# Saccharomyces cerevisiae HIR2 Protein HIR2

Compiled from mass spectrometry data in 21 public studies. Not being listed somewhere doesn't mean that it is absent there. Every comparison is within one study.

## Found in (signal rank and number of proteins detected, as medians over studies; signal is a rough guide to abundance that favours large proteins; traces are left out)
- cultured cells [no. 2400 of 3800 (14 studies, middle half 2100 to 2700)]

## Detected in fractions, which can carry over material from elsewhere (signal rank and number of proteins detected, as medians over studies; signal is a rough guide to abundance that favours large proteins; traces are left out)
- cultured cells, chromatin [no. 680 of 4300 (2 studies, 590 to 780)]

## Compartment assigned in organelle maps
- nucleus [yeast cells]

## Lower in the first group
- Zeocin vs untreated, in wild-type cells [chromatin fraction of alpha-factor G1-arrested Saccharomyces cerevisiae cells]: 1.7x (n=3)
- prior heat shock vs no heat shock, 1 h glucose starvation [haploid Saccharomyces cerevisiae cells grown in SCD medium]: 1.5x (n=4)

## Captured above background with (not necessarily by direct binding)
- FLAG-tagged Jlp2 pull-down vs HA-tagged Jlp2 control [anti-FLAG pull-downs from Saccharomyces cerevisiae cells]: 5.7x (n=4)

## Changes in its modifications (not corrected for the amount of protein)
- T460 phosphorylation (P32480): rapamycin for 1 h vs untreated, in npr1 deletion cells [Saccharomyces cerevisiae cells grown in synthetic dextrose complete medium]: 3.1x higher (n=3)
- T460 phosphorylation (P32480): nitrogen starvation vs exponential growth, wild type [Saccharomyces cerevisiae wild-type cells grown in synthetic dextrose complete medium]: 3.7x higher (n=6)
- T460 phosphorylation (P32480): starvation vs exponential growth [Saccharomyces cerevisiae BY4741 cells]: 16x higher (n=2)